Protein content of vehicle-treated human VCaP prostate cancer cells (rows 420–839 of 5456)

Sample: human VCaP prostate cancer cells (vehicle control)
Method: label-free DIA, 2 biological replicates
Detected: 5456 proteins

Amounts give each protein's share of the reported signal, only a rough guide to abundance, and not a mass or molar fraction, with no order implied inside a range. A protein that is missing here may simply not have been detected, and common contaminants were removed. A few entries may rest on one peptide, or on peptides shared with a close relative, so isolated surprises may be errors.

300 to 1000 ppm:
ACACA (Acetyl-CoA carboxylase 1) [Q13085]
ACIN1 (Apoptotic chromatin condensation inducer in the nucleus) [Q9UKV3]
ACO2 (Aconitate hydratase, mitochondrial) [Q99798]
ACSL4/ACSL3 (Long-chain-fatty-acid--CoA ligase 4) [O60488]
ACSL5 (Long-chain-fatty-acid--CoA ligase 5) [Q9ULC5]
ACTN4 (Alpha-actinin-4) [O43707]
ADAR (Double-stranded RNA-specific adenosine deaminase) [P55265]
ADNP (Activity-dependent neuroprotector homeobox protein) [Q9H2P0]
AIP (AH receptor-interacting protein) [O00170]
AK3 (GTP:AMP phosphotransferase AK3, mitochondrial) [Q9UIJ7]
AKR1A1 (Aldo-keto reductase family 1 member A1) [P14550]
AKR1E2 (1,5-anhydro-D-fructose reductase) [Q96JD6]
ALDH1A1 (Aldehyde dehydrogenase 1A1) [P00352]
ALDH2/ALDH1A1/ALDH1B1/… (Aldehyde dehydrogenase, mitochondrial) [P05091]
ALDH7A1 (Alpha-aminoadipic semialdehyde dehydrogenase) [P49419]
ANXA1 (Annexin A1) [P04083]
ANXA7 (Annexin A7) [P20073]
API5 (Apoptosis inhibitor 5) [Q9BZZ5]
AR (Androgen receptor) [P10275]
ARCN1 (Coatomer subunit delta) [P48444]
ARF5 (ADP-ribosylation factor 5) [P84085]
ARHGDIA (Rho GDP-dissociation inhibitor 1) [P52565]
ARL8B (ADP-ribosylation factor-like protein 8B) [Q9NVJ2]
ATIC (Bifunctional purine biosynthesis protein ATIC) [P31939]
ATP5ME (ATP synthase F(0) complex subunit e, mitochondrial) [P56385]
ATP5PD (ATP synthase peripheral stalk subunit d, mitochondrial) [O75947]
BANF1 (Barrier-to-autointegration factor) [O75531]
BCAT2 (Branched-chain-amino-acid aminotransferase, mitochondrial) [O15382]
BUB3 (Mitotic checkpoint protein BUB3) [O43684]
CALU (Calumenin) [O43852]
CAND1 (Cullin-associated NEDD8-dissociated protein 1) [Q86VP6]
CAP2/CAP1 (Adenylyl cyclase-associated protein 2) [P40123]
CAPRIN1 (Caprin-1) [Q14444]
CCT6B (T-complex protein 1 subunit zeta-2) [Q92526]
CCT7 (T-complex protein 1 subunit eta) [Q99832]
CD9 (CD9 antigen) [P21926]
CDC42 (Cell division control protein 42 homolog) [P60953]
CMBL (Carboxymethylenebutenolidase homolog) [Q96DG6]
CMPK1 (UMP-CMP kinase) [P30085]
COPA (Coatomer subunit alpha) [P53621]
COPB2 (Coatomer subunit beta') [P35606]
COPS4 (COP9 signalosome complex subunit 4) [Q9BT78]
COX5B (Cytochrome c oxidase subunit 5B, mitochondrial) [P10606]
COX7A2 (Cytochrome c oxidase subunit 7A2, mitochondrial) [P14406]
CPNE3 (Copine-3) [O75131]
CPSF6 (Cleavage and polyadenylation specificity factor subunit 6) [Q16630]
CRYBG1 (Beta/gamma crystallin domain-containing protein 1) [Q9Y4K1]
CSRP1 (Cysteine and glycine-rich protein 1) [P21291]
CSTB (Cystatin-B) [P04080]
CTBP2/CTBP1 (C-terminal-binding protein 2) [P56545]
CTNNA1/CTNNA2 (Catenin alpha-1) [P35221]
CTNNB1 (Catenin beta-1) [P35222]
CUTA (Protein CutA) [O60888]
DCXR (L-xylulose reductase) [Q7Z4W1]
DDOST (Dolichyl-diphosphooligosaccharide--protein glycosyltransferase 48 kDa subunit) [P39656]
DNAJA1 (DnaJ homolog subfamily A member 1) [P31689]
DYNC1H1 (Cytoplasmic dynein 1 heavy chain 1) [Q14204]
ECPAS (Proteasome adapter and scaffold protein ECM29) [Q5VYK3]
EEF1B2 (Elongation factor 1-beta) [P24534]
EIF2S3/EIF2S3B (Eukaryotic translation initiation factor 2 subunit 3) [P41091]
EIF3E (Eukaryotic translation initiation factor 3 subunit E) [P60228]
EIF5 (Eukaryotic translation initiation factor 5) [P55010]
EIF6 (Eukaryotic translation initiation factor 6) [P56537]
ELAVL1 (ELAV-like protein 1) [Q15717]
ELOC (Elongin-C) [Q15369]
ENSA (Alpha-endosulfine) [O43768]
ERP44 (Endoplasmic reticulum resident protein 44) [Q9BS26]
FAU (Ubiquitin-like FUBI-ribosomal protein eS30 fusion protein) [P62861]
FBL (rRNA 2'-O-methyltransferase fibrillarin) [P22087]
FBP1 (Fructose-1,6-bisphosphatase 1) [P09467]
FIS1 (Mitochondrial fission 1 protein) [Q9Y3D6]
FKBP3 (Peptidyl-prolyl cis-trans isomerase FKBP3) [Q00688]
FLNC/FLNB/FLNA (Filamin-C) [Q14315]
G3BP1 (Ras GTPase-activating protein-binding protein 1) [Q13283]
GGCT (Gamma-glutamylcyclotransferase) [O75223]
GOT1 (Aspartate aminotransferase, cytoplasmic) [P17174]
GRHPR (Glyoxylate reductase/hydroxypyruvate reductase) [Q9UBQ7]
H1-4 (Histone H1.4) [P10412]
H2BC19P/H2BC11/H2BC20P/… (Putative histone H2B type 2-D) [Q6DRA6]
HACD3 (Very-long-chain (3R)-3-hydroxyacyl-CoA dehydratase 3) [Q9P035]
HADHB (Trifunctional enzyme subunit beta, mitochondrial) [P55084]
HDLBP (Vigilin) [Q00341]
HNRNPA3 (Heterogeneous nuclear ribonucleoprotein A3) [P51991]
HNRNPL (Heterogeneous nuclear ribonucleoprotein L) [P14866]
HP1BP3 (Heterochromatin protein 1-binding protein 3) [Q5SSJ5]
HSPA1L/HSPA5/HSPA8/… (Heat shock 70 kDa protein 1-like) [P34931]
IDH3A (Isocitrate dehydrogenase [NAD] subunit alpha, mitochondrial) [P50213]
IMMT (MICOS complex subunit MIC60) [Q16891]
IMPDH2 (Inosine-5'-monophosphate dehydrogenase 2) [P12268]
IPO5 (Importin-5) [O00410]
IVD (Isovaleryl-CoA dehydrogenase, mitochondrial) [P26440]
KHDRBS1 (KH domain-containing, RNA-binding, signal transduction-associated protein 1) [Q07666]
KHSRP (Far upstream element-binding protein 2) [Q92945]
LANCL1 (Glutathione S-transferase LANCL1) [O43813]
LMAN1 (Protein ERGIC-53) [P49257]
LMAN2 (Vesicular integral-membrane protein VIP36) [Q12907]
LRRC47 (Leucine-rich repeat-containing protein 47) [Q8N1G4]
LRRC59 (Leucine-rich repeat-containing protein 59) [Q96AG4]
LRRFIP1 (Leucine-rich repeat flightless-interacting protein 1) [Q32MZ4]
MACROH2A1 (Core histone macro-H2A.1) [O75367]
MAGOH/MAGOHB (Protein mago nashi homolog) [P61326]
MARCKS (Myristoylated alanine-rich C-kinase substrate) [P29966]
MARCKSL1 (MARCKS-related protein) [P49006]
MB (Myoglobin) [P02144]
MCM5 (DNA replication licensing factor MCM5) [P33992]
MRPL12 (Large ribosomal subunit protein bL12m) [P52815]
MRRF (Ribosome-recycling factor, mitochondrial) [Q96E11]
MYDGF (Myeloid-derived growth factor) [Q969H8]
MYH14/MYH9/MYH10/… (Myosin-14) [Q7Z406]
MYO6 (Unconventional myosin-VI) [Q9UM54]
NAMPT (Nicotinamide phosphoribosyltransferase) [P43490]
NANS (N-acetylneuraminate-9-phosphate synthase) [Q9NR45]
NARS1 (Asparagine--tRNA ligase, cytoplasmic) [O43776]
NCAPG (Condensin complex subunit 3) [Q9BPX3]
NDUFA13 (NADH dehydrogenase [ubiquinone] 1 alpha subcomplex subunit 13) [Q9P0J0]
NDUFA8 (NADH dehydrogenase [ubiquinone] 1 alpha subcomplex subunit 8) [P51970]
NDUFB4 (NADH dehydrogenase [ubiquinone] 1 beta subcomplex subunit 4) [O95168]
NDUFV2 (NADH dehydrogenase [ubiquinone] flavoprotein 2, mitochondrial) [P19404]
NEDD8 (Ubiquitin-like protein NEDD8) [Q15843]
NFIC/NFIX/NFIA/… (Nuclear factor 1 C-type) [P08651]
NUDT21 (Cleavage and polyadenylation specificity factor subunit 5) [O43809]
NUP93 (Nuclear pore complex protein Nup93) [Q8N1F7]
NUTF2 (Nuclear transport factor 2) [P61970]
OGDH (2-oxoglutarate dehydrogenase complex component E1) [Q02218]
OLA1 (Obg-like ATPase 1) [Q9NTK5]
PABPC4/PABPC1 (Polyadenylate-binding protein 4) [Q13310]
PACSIN2 (Protein kinase C and casein kinase substrate in neurons protein 2) [Q9UNF0]
PAICS (Bifunctional phosphoribosylaminoimidazole carboxylase/phosphoribosylaminoimidazole succinocarboxamide synthetase) [P22234]
PC (Pyruvate carboxylase, mitochondrial) [P11498]
PCBD1 (Pterin-4-alpha-carbinolamine dehydratase) [P61457]
PDCD6 (Programmed cell death protein 6) [O75340]
PDHA1/PDHA2 (Pyruvate dehydrogenase E1 component subunit alpha, somatic form, mitochondrial) [P08559]
PFKL (ATP-dependent 6-phosphofructokinase, liver type) [P17858]
PFKM (ATP-dependent 6-phosphofructokinase, muscle type) [P08237]
PGLS (6-phosphogluconolactonase) [O95336]
PHGDH (D-3-phosphoglycerate dehydrogenase) [O43175]
PM20D2 (Xaa-Arg dipeptidase) [Q8IYS1]
PPA2 (Inorganic pyrophosphatase 2, mitochondrial) [Q9H2U2]
PPP1CA/PPP1CB/PPP1CC (Serine/threonine-protein phosphatase PP1-alpha catalytic subunit) [P62136]
PPP2CB/PPP2CA (Serine/threonine-protein phosphatase 2A catalytic subunit beta isoform) [P62714]
PPP2R1A (Serine/threonine-protein phosphatase 2A 65 kDa regulatory subunit A alpha isoform) [P30153]
PRKCSH (Glucosidase 2 subunit beta) [P14314]
PRPF19 (Pre-mRNA-processing factor 19) [Q9UMS4]
PRPF8 (Pre-mRNA-processing-splicing factor 8) [Q6P2Q9]
PSIP1 (PC4 and SFRS1-interacting protein) [O75475]
PSMA4 (Proteasome subunit alpha type-4) [P25789]
PSMB4 (Proteasome subunit beta type-4) [P28070]
PSMB7 (Proteasome subunit beta type-7) [Q99436]
PSMC4 (26S proteasome regulatory subunit 6B) [P43686]
PSMC5 (26S proteasome regulatory subunit 8) [P62195]
PSMD2 (26S proteasome non-ATPase regulatory subunit 2) [Q13200]
PSMD6 (26S proteasome non-ATPase regulatory subunit 6) [Q15008]
PSPC1 (Paraspeckle component 1) [Q8WXF1]
PUF60 (Poly(U)-binding-splicing factor PUF60) [Q9UHX1]
RAB14 (Ras-related protein Rab-14) [P61106]
RAB2A/RAB2B (Ras-related protein Rab-2A) [P61019]
RAB3D/RAB8B/RAB3C/… (Ras-related protein Rab-3D) [O95716]
RAB5B (Ras-related protein Rab-5B) [P61020]
RAC1 (Ras-related C3 botulinum toxin substrate 1) [P63000]
RBBP4 (Histone-binding protein RBBP4) [Q09028]
RBBP7/RBBP4 (Histone-binding protein RBBP7) [Q16576]
RBM12 (RNA-binding protein 12) [Q9NTZ6]
RBM39 (RNA-binding protein 39) [Q14498]
RBMX (RNA-binding motif protein, X chromosome) [P38159]
RCC2 (Protein RCC2) [Q9P258]
REEP5 (Receptor expression-enhancing protein 5) [Q00765]
RHOA (Transforming protein RhoA) [P61586]
RPL24 (Large ribosomal subunit protein eL24) [P83731]
RPL39P5/RPL39 (Putative ribosomal protein eL39-like 5) [Q59GN2]
RPS28 (Small ribosomal subunit protein eS28) [P62857]
RUVBL1 (RuvB-like 1) [Q9Y265]
SARNP (SAP domain-containing ribonucleoprotein) [P82979]
SDHA (Succinate dehydrogenase [ubiquinone] flavoprotein subunit, mitochondrial) [P31040]
SELENBP1 (Methanethiol oxidase) [Q13228]
SEPTIN2 (Septin-2) [Q15019]
SEPTIN9 (Septin-9) [Q9UHD8]
SF3B2 (Splicing factor 3B subunit 2) [Q13435]
SHMT2 (Serine hydroxymethyltransferase, mitochondrial) [P34897]
SLC25A1 (Tricarboxylate transport protein, mitochondrial) [P53007]
SLC25A13 (Electrogenic aspartate/glutamate antiporter SLC25A13, mitochondrial) [Q9UJS0]
SLC35B2 (Adenosine 3'-phospho 5'-phosphosulfate transporter 1) [Q8TB61]
SLIRP (SRA stem-loop-interacting RNA-binding protein, mitochondrial) [Q9GZT3]
SMARCC2/SMARCC1 (SWI/SNF complex subunit SMARCC2) [Q8TAQ2]
SNRPA (U1 small nuclear ribonucleoprotein A) [P09012]
SNRPA1 (U2 small nuclear ribonucleoprotein A') [P09661]
SNRPB2/SNRPA (U2 small nuclear ribonucleoprotein B'') [P08579]
SNRPD1 (Small nuclear ribonucleoprotein Sm D1) [P62314]
SNRPD3 (Small nuclear ribonucleoprotein Sm D3) [P62318]
SNX12 (Sorting nexin-12) [Q9UMY4]
SPTBN1 (Spectrin beta chain, non-erythrocytic 1) [Q01082]
SRI (Sorcin) [P30626]
SRSF7 (Serine/arginine-rich splicing factor 7) [Q16629]
SYNE1 (Nesprin-1) [Q8NF91]
SYNGR2 (Synaptogyrin-2) [O43760]
TAF15/FUS (TATA-binding protein-associated factor 2N) [Q92804]
TBCA (Tubulin-specific chaperone A) [O75347]
TCEA1/TCEA2 (Transcription elongation factor A protein 1) [P23193]
THBS1 (Thrombospondin-1) [P07996]
THRAP3 (Thyroid hormone receptor-associated protein 3) [Q9Y2W1]
TM9SF2 (Transmembrane 9 superfamily member 2) [Q99805]
TM9SF3 (Transmembrane 9 superfamily member 3) [Q9HD45]
TMA7 (Translation machinery-associated protein 7) [Q9Y2S6]
TMED2 (Transmembrane emp24 domain-containing protein 2) [Q15363]
TPD52 (Tumor protein D52) [P55327]
TPT1 (TPT1-like protein) [Q56UQ5]
TRA2B (Transformer-2 protein homolog beta) [P62995]
TUFM (Elongation factor Tu, mitochondrial) [P49411]
TXNDC17 (Thioredoxin domain-containing protein 17) [Q9BRA2]
UBA2 (SUMO-activating enzyme subunit 2) [Q9UBT2]
UBE2D3/UBE2D2 (Ubiquitin-conjugating enzyme E2 D3) [P61077]
UBE2E3/UBE2E2/UBE2E1 (Ubiquitin-conjugating enzyme E2 E3) [Q969T4]
UBE2I (SUMO-conjugating enzyme UBC9) [P63279]
UBE2N (Ubiquitin-conjugating enzyme E2 N) [P61088]
UBE2V1 (Ubiquitin-conjugating enzyme E2 variant 1) [Q13404]
UBE2V2/UBE2V1 (Ubiquitin-conjugating enzyme E2 variant 2) [Q15819]
USP14 (Ubiquitin carboxyl-terminal hydrolase 14) [P54578]
VAPA (Vesicle-associated membrane protein-associated protein A) [Q9P0L0]
VDAC3 (Non-selective voltage-gated ion channel VDAC3) [Q9Y277]
WDR1 (WD repeat-containing protein 1) [O75083]
WDR5 (WD repeat-containing protein 5) [P61964]
XPO1 (Exportin-1) [O14980]
YWHAQ (14-3-3 protein theta) [P27348]
ZNF324B/ZNF324 (Zinc finger protein 324B) [Q6AW86]

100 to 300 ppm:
ABCE1 (ATP-binding cassette sub-family E member 1) [P61221]
ACAT2 (Acetyl-CoA acetyltransferase, cytosolic) [Q9BWD1]
ACSL1 (Long-chain-fatty-acid--CoA ligase 1) [P33121]
ACSS1 (Acetyl-coenzyme A synthetase 2-like, mitochondrial) [Q9NUB1]
ACTR2 (Actin-related protein 2) [P61160]
ACTR3 (Actin-related protein 3) [P61158]
ADPRS (ADP-ribosylhydrolase ARH3) [Q9NX46]
AGK (Acylglycerol kinase, mitochondrial) [Q53H12]
AGR3/AGR2 (Anterior gradient protein 3) [Q8TD06]
AHNAK (Neuroblast differentiation-associated protein AHNAK) [Q09666]
AIFM1 (Apoptosis-inducing factor 1, mitochondrial) [O95831]
AKR1C3 (Aldo-keto reductase family 1 member C3) [P42330]
ALDH6A1 (Methylmalonate-semialdehyde/malonate-semialdehyde dehydrogenase [acylating], mitochondrial) [Q02252]
ALDH9A1 (4-trimethylaminobutyraldehyde dehydrogenase) [P49189]
AP1B1 (AP-1 complex subunit beta-1) [Q10567]
ARF3/ARF1 (ADP-ribosylation factor 3) [P61204]
ARL1 (ADP-ribosylation factor-like protein 1) [P40616]
ARMC10 (Armadillo repeat-containing protein 10) [Q8N2F6]
ATAD3A (ATPase family AAA domain-containing protein 3A) [Q9NVI7]
ATP1B3 (Sodium/potassium-transporting ATPase subunit beta-3) [P54709]
ATP5F1EP2/ATP5F1E (ATP synthase subunit epsilon-like protein, mitochondrial) [Q5VTU8]
ATP5PF (ATP synthase peripheral stalk subunit F6, mitochondrial) [P18859]
ATP6V1A (V-type proton ATPase catalytic subunit A) [P38606]
BCAM (Basal cell adhesion molecule) [P50895]
BCAS2 (Pre-mRNA-splicing factor SPF27) [O75934]
BCLAF1 (Bcl-2-associated transcription factor 1) [Q9NYF8]
CAPZA1 (F-actin-capping protein subunit alpha-1) [P52907]
CAPZA2 (F-actin-capping protein subunit alpha-2) [P47755]
CAT (Catalase) [P04040]
CBR1 (Carbonyl reductase [NADPH] 1) [P16152]
CCAR2 (Cell cycle and apoptosis regulator protein 2) [Q8N163]
CLTA (Clathrin light chain A) [P09496]
COPG1 (Coatomer subunit gamma-1) [Q9Y678]
CPNE1 (Copine-1) [Q99829]
CPSF7 (Cleavage and polyadenylation specificity factor subunit 7) [Q8N684]
CPT2 (Carnitine O-palmitoyltransferase 2, mitochondrial) [P23786]
CSNK2A3/CSNK2A1 (Casein kinase II subunit alpha 3) [Q8NEV1]
CYB5R3 (NADH-cytochrome b5 reductase 3) [P00387]
DAD1 (Dolichyl-diphosphooligosaccharide--protein glycosyltransferase subunit DAD1) [P61803]
DARS1 (Aspartate--tRNA ligase, cytoplasmic) [P14868]
DDB1 (DNA damage-binding protein 1) [Q16531]
DDX1 (ATP-dependent RNA helicase DDX1) [Q92499]
DDX21 (Nucleolar RNA helicase 2) [Q9NR30]
DDX23 (Probable ATP-dependent RNA helicase DDX23) [Q9BUQ8]
DDX39A (ATP-dependent RNA helicase DDX39A) [O00148]
DDX6 (Probable ATP-dependent RNA helicase DDX6) [P26196]
DHCR7 (7-dehydrocholesterol reductase) [Q9UBM7]
DHX15 (ATP-dependent RNA helicase DHX15) [O43143]
DLAT (Dihydrolipoyllysine-residue acetyltransferase component of pyruvate dehydrogenase complex, mitochondrial) [P10515]
DLST (Dihydrolipoyllysine-residue succinyltransferase component of 2-oxoglutarate dehydrogenase complex, mitochondrial) [P36957]
DNAJC8 (DnaJ homolog subfamily C member 8) [O75937]
DTYMK (Thymidylate kinase) [P23919]
DUT (Deoxyuridine 5'-triphosphate nucleotidohydrolase, mitochondrial) [P33316]
EIF1AY/EIF1AX (Eukaryotic translation initiation factor 1A, Y-chromosomal) [O14602]
EIF2S1 (Eukaryotic translation initiation factor 2 subunit 1) [P05198]
EIF3H (Eukaryotic translation initiation factor 3 subunit H) [O15372]
EIF3I (Eukaryotic translation initiation factor 3 subunit I) [Q13347]
EIF3K (Eukaryotic translation initiation factor 3 subunit K) [Q9UBQ5]
EIF4G2 (Eukaryotic translation initiation factor 4 gamma 2) [P78344]
EIF4H (Eukaryotic translation initiation factor 4H) [Q15056]
EPRS1 (Bifunctional glutamate/proline--tRNA ligase) [P07814]
ESD (S-formylglutathione hydrolase) [P10768]
FARSB (Phenylalanine--tRNA ligase beta subunit) [Q9NSD9]
FECH (Ferrochelatase, mitochondrial) [P22830]
FEN1 (Flap endonuclease 1) [P39748]
FH (Fumarate hydratase, mitochondrial) [P07954]
FKBP5 (Peptidyl-prolyl cis-trans isomerase FKBP5) [Q13451]
FUBP3 (Far upstream element-binding protein 3) [Q96I24]
FUS (RNA-binding protein FUS) [P35637]
GART (Trifunctional purine biosynthetic protein adenosine-3) [P22102]
GFPT1 (Glutamine--fructose-6-phosphate aminotransferase [isomerizing] 1) [Q06210]
GMPS (GMP synthase [glutamine-hydrolyzing]) [P49915]
GOT2 (Aspartate aminotransferase, mitochondrial) [P00505]
H1-10 (Histone H1.10) [Q92522]
HDAC2/HDAC1 (Histone deacetylase 2) [Q92769]
HDHD5 (Haloacid dehalogenase-like hydrolase domain-containing 5) [Q9BXW7]
HEBP2 (Heme-binding protein 2) [Q9Y5Z4]
HEXB (Beta-hexosaminidase subunit beta) [P07686]
HIBADH (3-hydroxyisobutyrate dehydrogenase, mitochondrial) [P31937]
HK1 (Hexokinase-1) [P19367]
HMGB3 (High mobility group protein B3) [O15347]
HPRT1 (Hypoxanthine-guanine phosphoribosyltransferase) [P00492]
IDH3B (Isocitrate dehydrogenase [NAD] subunit beta, mitochondrial) [O43837]
IQGAP1 (Ras GTPase-activating-like protein IQGAP1) [P46940]
ITM2A (Integral membrane protein 2A) [O43736]
KTN1 (Kinectin) [Q86UP2]
LAMP1 (Lysosome-associated membrane glycoprotein 1) [P11279]
LARP1 (La-related protein 1) [Q6PKG0]
LIMA1 (LIM domain and actin-binding protein 1) [Q9UHB6]
LMNB2 (Lamin-B2) [Q03252]
LSM14A (Protein LSM14 homolog A) [Q8ND56]
LSM3 (U6 snRNA-associated Sm-like protein LSm3) [P62310]
LUC7L2/LUC7L (Putative RNA-binding protein Luc7-like 2) [Q9Y383]
MAL2 (Protein MAL2) [Q969L2]
MAP4 (Microtubule-associated protein 4) [P27816]
MAPK14 (Mitogen-activated protein kinase 14) [Q16539]
MCM4 (DNA replication licensing factor MCM4) [P33991]
MCM6 (DNA replication licensing factor MCM6) [Q14566]
ME2 (NAD-dependent malic enzyme, mitochondrial) [P23368]
MESD (LRP chaperone MESD) [Q14696]
MLEC (Malectin) [Q14165]
MTHFD1 (C-1-tetrahydrofolate synthase, cytoplasmic) [P11586]
MYL12A/MYL12B/MYL9 (Myosin regulatory light chain 12A) [P19105]
MYL6B/MYL6 (Myosin light chain 6B) [P14649]
MYO1C (Unconventional myosin-Ic) [O00159]
NAGA (Alpha-N-acetylgalactosaminidase) [P17050]
NASP (Nuclear autoantigenic sperm protein) [P49321]
NAXD (ATP-dependent (S)-NAD(P)H-hydrate dehydratase) [Q8IW45]
NDUFS1 (NADH-ubiquinone oxidoreductase 75 kDa subunit, mitochondrial) [P28331]
NDUFS6 (NADH dehydrogenase [ubiquinone] iron-sulfur protein 6, mitochondrial) [O75380]
NUCKS1 (Nuclear ubiquitous casein and cyclin-dependent kinase substrate 1) [Q9H1E3]
OXCT1/OXCT2 (Succinyl-CoA:3-ketoacid coenzyme A transferase 1, mitochondrial) [P55809]
PAFAH1B1 (Platelet-activating factor acetylhydrolase IB subunit beta) [P43034]
PAFAH1B2 (Platelet-activating factor acetylhydrolase IB subunit alpha2) [P68402]
PDAP1 (28 kDa heat- and acid-stable phosphoprotein) [Q13442]
PDCD6IP (Programmed cell death 6-interacting protein) [Q8WUM4]
PDHB (Pyruvate dehydrogenase E1 component subunit beta, mitochondrial) [P11177]
PDLIM5 (PDZ and LIM domain protein 5) [Q96HC4]
PFN2 (Profilin-2) [P35080]
PHPT1 (14 kDa phosphohistidine phosphatase) [Q9NRX4]
PITPNA (Phosphatidylinositol transfer protein alpha isoform) [Q00169]
PITPNB/PITPNA (Phosphatidylinositol transfer protein beta isoform) [P48739]
PLBD2 (Putative phospholipase B-like 2) [Q8NHP8]
PLS1/LCP1/PLS3 (Plastin-1) [Q14651]
PMPCB (Mitochondrial-processing peptidase subunit beta) [O75439]
PMVK (Phosphomevalonate kinase) [Q15126]
PPA1 (Inorganic pyrophosphatase) [Q15181]
PPIF (Peptidyl-prolyl cis-trans isomerase F, mitochondrial) [P30405]
PPP3CA/PPP3CB/PPP3CC (Protein phosphatase 3 catalytic subunit alpha) [Q08209]
PPP3R1 (Calcineurin subunit B type 1) [P63098]
PRKAR2A/PRKAR2B (cAMP-dependent protein kinase type II-alpha regulatory subunit) [P13861]
PRPF40A (Pre-mRNA-processing factor 40 homolog A) [O75400]
PSAP (Prosaposin) [P07602]
PSMB1 (Proteasome subunit beta type-1) [P20618]
PSMD11 (26S proteasome non-ATPase regulatory subunit 11) [O00231]
PSMD13 (26S proteasome non-ATPase regulatory subunit 13) [Q9UNM6]
PSMD3 (26S proteasome non-ATPase regulatory subunit 3) [O43242]
PSMD4 (26S proteasome non-ATPase regulatory subunit 4) [P55036]
PSMD7 (26S proteasome non-ATPase regulatory subunit 7) [P51665]
PSME1 (Proteasome activator complex subunit 1) [Q06323]
PSMF1 (Proteasome inhibitor PI31 subunit) [Q92530]
RAB10 (Ras-related protein Rab-10) [P61026]
RAB6A/RAB6B (Ras-related protein Rab-6A) [P20340]
RALA (Ras-related protein Ral-A) [P11233]
RAP1B/RAP1A (Ras-related protein Rap-1b) [P61224]
RCC1 (Regulator of chromosome condensation) [P18754]
RPL18A (Large ribosomal subunit protein eL20) [Q02543]
RPL27A (Large ribosomal subunit protein uL15) [P46776]
RPRD1B (Regulation of nuclear pre-mRNA domain-containing protein 1B) [Q9NQG5]
RPS17 (Small ribosomal subunit protein eS17) [P08708]
RPS21 (Small ribosomal subunit protein eS21) [P63220]
RTCB (RNA-splicing ligase RtcB homolog) [Q9Y3I0]
RUVBL2 (RuvB-like 2) [Q9Y230]
SACM1L (Phosphatidylinositol-3-phosphatase SAC1) [Q9NTJ5]
SAE1 (SUMO-activating enzyme subunit 1) [Q9UBE0]
SCP2 (Sterol carrier protein 2) [P22307]
SEC22B (Vesicle-trafficking protein SEC22b) [O75396]
SEC31A (Protein transport protein Sec31A) [O94979]
SEC61A1/SEC61A2 (Protein transport protein Sec61 subunit alpha isoform 1) [P61619]
SF3A1 (Splicing factor 3A subunit 1) [Q15459]
SF3A3 (Splicing factor 3A subunit 3) [Q12874]
SF3B1 (Splicing factor 3B subunit 1) [O75533]
SF3B3 (Splicing factor 3B subunit 3) [Q15393]
SF3B6 (Splicing factor 3B subunit 6) [Q9Y3B4]
SFXN1 (Sideroflexin-1) [Q9H9B4]
SH3BGRL3 (SH3 domain-binding glutamic acid-rich-like protein 3) [Q9H299]
SMARCC1 (SWI/SNF complex subunit SMARCC1) [Q92922]
SNRNP200 (U5 small nuclear ribonucleoprotein 200 kDa helicase) [O75643]
SNRPB/SNRPN (Small nuclear ribonucleoprotein-associated proteins B and B') [P14678]
SPON2 (Spondin-2) [Q9BUD6]
SRM (Spermidine synthase) [P19623]
SRRM1 (Serine/arginine repetitive matrix protein 1) [Q8IYB3]
SRSF9 (Serine/arginine-rich splicing factor 9) [Q13242]
STRBP/ILF3 (Spermatid perinuclear RNA-binding protein) [Q96SI9]
SUCLG2 (Succinate--CoA ligase [GDP-forming] subunit beta, mitochondrial) [Q96I99]
SURF4 (Surfeit locus protein 4) [O15260]
SYPL1 (Synaptophysin-like protein 1) [Q16563]
TARS1/TARS3 (Threonine--tRNA ligase 1, cytoplasmic) [P26639]
TBCB (Tubulin-folding cofactor B) [Q99426]
TFAM (Transcription factor A, mitochondrial) [Q00059]
TLE4/TLE2/TLE3/… (Transducin-like enhancer protein 4) [Q04727]
TLN1 (Talin-1) [Q9Y490]
TM7SF2 (Delta(14)-sterol reductase TM7SF2) [O76062]
TMED4 (Transmembrane emp24 domain-containing protein 4) [Q7Z7H5]
TMED9 (Transmembrane emp24 domain-containing protein 9) [Q9BVK6]
TMEM33 (Transmembrane protein 33) [P57088]
TOMM22 (Mitochondrial import receptor subunit TOM22 homolog) [Q9NS69]
TPM3 (Tropomyosin alpha-3 chain) [P06753]
TPP1 (Tripeptidyl-peptidase 1) [O14773]
TSPAN3 (Tetraspanin-3) [O60637]
UAP1 (UDP-N-acetylhexosamine pyrophosphorylase) [Q16222]
UBE2K (Ubiquitin-conjugating enzyme E2 K) [P61086]
UBE2M (NEDD8-conjugating enzyme Ubc12) [P61081]
UQCRFS1P1/UQCRFS1 (Putative cytochrome b-c1 complex subunit Rieske-like protein 1) [P0C7P4]
VARS1 (Valine--tRNA ligase) [P26640]
XRN2 (5'-3' exoribonuclease 2) [Q9H0D6]
ZNF638 (Zinc finger protein 638) [Q14966]